Insoluble pellet proteins of Saccharomyces cerevisiae after 30 min at 37 °C versus 25 °C

Yeast grown at 25 °C was heated to 37 °C for 30 minutes, which is a mild heat stress. The insoluble pellet from lysed cells was compared with that of unstressed cells. Proteins that gain in the pellet may be newly induced, aggregating, or bound to aggregates.

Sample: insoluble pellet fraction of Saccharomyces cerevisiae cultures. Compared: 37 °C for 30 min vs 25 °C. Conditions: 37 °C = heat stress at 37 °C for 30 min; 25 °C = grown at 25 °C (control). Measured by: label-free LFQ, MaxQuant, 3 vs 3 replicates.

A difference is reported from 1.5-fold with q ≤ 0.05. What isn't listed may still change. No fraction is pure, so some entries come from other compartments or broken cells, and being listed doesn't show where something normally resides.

Of 3183 proteins tested, 8 were higher and none lower in “37 °C” than in “25 °C”.

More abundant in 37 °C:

| gene name | accession | name | fold | replicates agreeing | q |
| --- | --- | --- | --- | --- | --- |
| BTN2 | P53286 | Protein BTN2 | 940x | 3/3 | 0.03 |
| RPM2 | Q02773 | Ribonuclease P protein component, mitochondrial | 14x | 3/3 | 0.03 |
| YMR196W | Q04336 | Uncharacterized protein YMR196W | 13x | 3/3 | 0.04 |
| RHO4 | Q00246 | GTP-binding protein RHO4 | 8.1x | 3/3 | 0.04 |
| HSP42 | Q12329 | Heat shock protein 42 | 7.2x | 3/3 | 0.03 |
| SSE2 | P32590 | Heat shock protein homolog SSE2 | 6.2x | 3/3 | 0.04 |
| HSP78 | P33416 | Heat shock protein 78, mitochondrial | 6x | 3/3 | 0.03 |
| HSP82 | P02829 | ATP-dependent molecular chaperone HSP82 | 5.1x | 3/3 | 0.04 |

The strongest gain is BTN2, which, like HSP42, helps sequester misfolded proteins into deposits. The chaperones SSE2, HSP78 and HSP82 also rise in the pellet. Few proteins pass the strict test at this mild temperature.